## Glycine max LOC100812707 (Uncharacterized protein)

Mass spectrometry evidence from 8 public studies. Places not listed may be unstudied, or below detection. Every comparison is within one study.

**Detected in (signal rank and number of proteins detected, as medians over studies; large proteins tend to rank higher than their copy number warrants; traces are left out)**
- alternative protein food; #280 of 4300 (1 study)
- leaf; #280 of 1800 (4 studies, 210 to 340)
- radicle; #530 of 3100 (1 study)
- root; #760 of 5500 (1 study)
- leaf (Glycine max with Tetranychus urticae); #360 of 840 (1 study)
- seed; #800 of 3500 (1 study)